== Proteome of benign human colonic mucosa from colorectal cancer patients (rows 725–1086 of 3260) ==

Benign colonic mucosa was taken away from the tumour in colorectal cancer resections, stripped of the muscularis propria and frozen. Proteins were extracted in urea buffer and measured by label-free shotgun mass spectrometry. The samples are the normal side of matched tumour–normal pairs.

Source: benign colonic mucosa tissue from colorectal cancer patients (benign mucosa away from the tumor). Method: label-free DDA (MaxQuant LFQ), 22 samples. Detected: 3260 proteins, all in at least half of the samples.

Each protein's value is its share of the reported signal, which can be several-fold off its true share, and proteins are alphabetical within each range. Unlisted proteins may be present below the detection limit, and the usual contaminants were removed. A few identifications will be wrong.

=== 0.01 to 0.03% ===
gene	accession
ABCD3	P28288
ACAT2	Q9BWD1
ACOX1	Q15067
ACSF2	Q96CM8
ACTR1B	P42025
ADD3	Q9UEY8
AFG3L2	Q9Y4W6
AGR3	Q8TD06
AK1	P00568
AKAP12	Q02952
AKR1C3	P42330
AKR7A2	O43488
AKR7A3	O95154
AMBP	P02760
ANP32A	P39687
ANXA3	P12429
ANXA7	P20073
AOC1	P19801
AP2A1	O95782
AP2A2	O94973
APEH	P13798
API5	Q9BZZ5
APMAP	Q9HDC9
APOA4	P06727
APOBR	Q0VD83
ARPC4	P59998
ASL	P04424
ASPN	Q9BXN1
ATL3	Q6DD88
ATP1B3	P54709
ATP2A3	Q93084
ATP5MG	O75964
ATP6V1B2	P21281
AZGP1	P25311
B2R6W1	B2R6W1
B4DSI9	B4DSI9
B7Z539	B7Z539
B7Z9B7	B7Z9B7
BCAP31	P51572
BCAS1	O75363
BCAT2	O15382
C11orf54	Q9H0W9
C4BPA	P04003
C5	P01031
CALU	O43852
CAPN5	O15484
CAPZA2	P47755
CCAR1	Q8IX12
CCAR2	Q8N163
CD2AP	Q9Y5K6
CD9	P21926
CDC37	Q16543
CHCHD3	Q9NX63
CHMP4B	Q9H444
CLTB	P09497
CLU	P10909
CMA1	P23946
CMAS	Q8NFW8
COL1A2	P08123
COPE	O14579
CORO1C	Q9ULV4
CORO7	P57737
COX6B1	P14854
CPNE3	O75131
CRIP1	P50238
CRIP2	P52943
CRYAB	P02511
CRYL1	Q9Y2S2
CRYZ	Q08257
CST3	P01034
CTSS	P25774
CTSZ	Q9UBR2
CYFIP1	Q7L576
DBNL	Q9UJU6
DCTN2	Q13561
DDX6	P26196
DHRS11	Q6UWP2
DNM1L	O00429
DNPEP	Q9ULA0
DPY30	Q9C005
DSC2	Q02487
DYNC1I2	Q13409
DYNC1LI2	O43237
DYNLL2	Q96FJ2
EEA1	Q15075
EFTUD2	Q15029
EHD1	Q9H4M9
EHD4	Q9H223
EIF2S1	P05198
EIF2S3/EIF2S3B	P41091
EIF3C/EIF3CL	Q99613
EIF3E	P60228
EIF3F	O00303
EIF3I	Q13347
EIF3L	Q9Y262
EIF4A3	P38919
EIF4H	Q15056
ELOB	Q15370
EML4	Q9HC35
ENO2	P09104
EPCAM	P16422
EPX	P11678
ERH	P84090
ERO1A	Q96HE7
ESRP1	Q6NXG1
ETFDH	Q16134
FAHD1	Q6P587
FAM162A	Q96A26
FARSA	Q9Y285
FARSB	Q9NSD9
FBP1	P09467
FERMT2	Q96AC1
FSCN1	Q16658
FUS	P35637
G3BP1	Q13283
G6PD	P11413
GAA	P10253
GALE	Q14376
GALM	Q96C23
GARS1	P41250
GCG	P01275
GCS1	Q58F09
GDI1	P31150
GLG1	Q92896
GMFB	P60983
GNA11	P29992
GNAS	P63092
GPD1L	Q8N335
GPX1	P07203
GPX2	P18283
GRB2	P62993
GSPT1	P15170
GSTK1	Q9Y2Q3
GSTT1	P30711
HBG1	P69891
HDHD3	Q9BSH5
HEBP2	Q9Y5Z4
HEL-S-95n	V9HW89
HEXA	P06865
HIBADH	P31937
HK2	P52789
HLA-B	P01889
HLA-DRA	P01903
HMGB2	P26583
HP1BP3	Q5SSJ5
HSDL2	Q6YN16
HSP90AB2P	Q58FF8
HSPA2	P54652
HSPH1	Q92598
HUWE1	Q7Z6Z7
IARS1	P41252
IDH3B	O43837
IFI30	P13284
ILF2	Q12905
ILVBL	A1L0T0
IMPDH2	P12268
INF2	Q27J81
IPO5	O00410
ITGA6	P23229
ITIH5	Q86UX2
JCHAIN	P01591
KARS1	Q15046
KHDRBS1	Q07666
KIF5B	P33176
KRAS	P01116
LETM1	O95202
LGMN	Q99538
LLGL2	Q6P1M3
LMAN1	P49257
LRRC47	Q8N1G4
LRRC59	Q96AG4
LSP1	P33241
LYPLA2	O95372
MANF	P55145
MAPK3	P27361
MAPRE1	Q15691
MCCC2	Q9HCC0
MLEC	Q14165
MTAP	Q13126
NACA	Q13765
NAGK	Q9UJ70
NAP1L4	Q99733
NAPA	P54920
NDUFA5	Q16718
NDUFA8	P51970
NDUFAB1	O14561
NDUFB10	O96000
NDUFB9	Q9Y6M9
NDUFS2	O75306
NDUFV2	P19404
NID2	Q14112
NPC2	P61916
NUTF2	P61970
OLA1	Q9NTK5
OSTF1	Q92882
OTUB1	Q96FW1
OXCT1	P55809
OXSR1	O95747
P0DOX7	P0DOX7
PACSIN2	Q9UNF0
PAFAH1B1	P43034
PAICS	P22234
PALLD	Q8WX93
PARP4	Q9UKK3
PBLD	P30039
PCNA	P12004
PCYOX1	Q9UHG3
PDCD6	O75340
PDHA1	P08559
PDLIM3	Q53GG5
PDLIM7	Q9NR12
PEPD	P12955
PFKP	Q01813
PGM2	Q96G03
POR	P16435
PPP1R1B	Q9UD71
PPP2CA	P67775
PRG2	P13727
PRKAR1A	P10644
PRPF19	Q9UMS4
PRPH	P41219
PSMA3	P25788
PSMA4	P25789
PSMA6	P60900
PSMB1	P20618
PSMB3	P49720
PSMB4	P28070
PSMB6	P28072
PSMB7	Q99436
PSMB8	P28062
PSMC2	P35998
PSMC3	P17980
PSMC5	P62195
PSMC6	P62333
PSMD11	O00231
PSMD13	B4DJ66
PSMD14	O00487
PSMD3	O43242
PTGES3	Q15185
PUDP	Q08623
PUF60	Q9UHX1
PYGL	P06737
QSOX1	O00391
RAB10	P61026
RAB14	P61106
RAB2A/RAB2B	P61019
RAB5C	P51148
RAB6A	P20340
RAP1B/RAP1BL	P61224
RBBP4	Q09028
RBBP7	Q16576
RBM3	P98179
RBM47	A0AV96
RNASE2	P10153
RNASET2	O00584
RPL14	E7EPB3
RPL17	P18621
RPL18	Q07020
RPL19	P84098
RPL27A	P46776
RPL30	P62888
RPL32	P62910
RPL7A	P62424
RPS10	A0A1W2PQS6
RPS14	P62263
RPS15	P62841
RPS15A	P62244
RPS17	P08708
RPS21	P63220
RPS25	P62851
RPS6KA1	Q15418
RPS7	P62081
RSU1	Q15404
RTN4	Q9NQC3
RTRAF	Q9Y224
RUVBL1	Q9Y265
S100A4	P26447
S100P	P25815
SCARB2	Q14108
SCCPDH	Q8NBX0
SCIN	Q9Y6U3
SDHB	P21912
SEC13	P55735
SEC22B	O75396
SEC23A	Q15436
SEC24C	P53992
SEC61A1	P61619
SERBP1	Q8NC51
SERPINF1	P36955
SERPING1	P05155
SET/SETSIP	Q01105
SF3A1	Q15459
SF3B2	Q13435
SF3B3	Q15393
SH3BGRL3	Q9H299
SHMT2	P34897
SKP1	P63208
SLC12A2	P55011
SLC25A1	P53007
SLC25A11	Q02978
SLC25A13	Q9UJS0
SNRNP70	P08621
SNRPD1	P62314
SNU13	P55769
SNX2	O60749
SOD1	P00441
SOD3	P08294
SPR	P35270
SRSF2	Q01130
SRSF7	Q16629
SSBP1	Q04837
ST13/ST13P5	P50502
ST1A5	Q1ET63
STAT1	P42224
STAT3	P40763
STK24	Q9Y6E0
STRAP	Q9Y3F4
SUCLA2	E5KS55
TAGLN2	P37802
TARDBP	Q13148
TARS1	P26639
TBCA	O75347
TM9SF2	Q99805
TMED2	Q15363
TMPO	P42166
TMT1A	Q9H8H3
TNC	A0A024R884
TNS1	B2RU35
TOMM70	O94826
TPD52	P55327
TPM4	P67936
TPP2	P29144
TPR	P12270
TRAP1	Q12931
TRIM25	Q14258
TRPM4	Q8TD43
TSTD1	Q8NFU3
TTLL12	Q14166
TTR	P02766
TUBA1A/TUBA3D/TUBA3C/…	Q71U36
TUBA4A	P68366
TWF2	Q6IBS0
TXNL1	O43396
TXNRD1	Q16881
TYMP	P19971
U2AF2	P26368
UACA	Q9BZF9
UBE2I	P63279
UGT1A10	Q9HAW8
UQCRH	P07919
USP14	P54578
USP7	Q93009
VAPA	Q9P0L0
VASP	P50552
VDAC3	Q9Y277
VPS29	Q9UBQ0
VPS4B	O75351
VWA5A	O00534
XPO1	O14980
YBX1	P67809
ZG16	O60844
ZYX	Q15942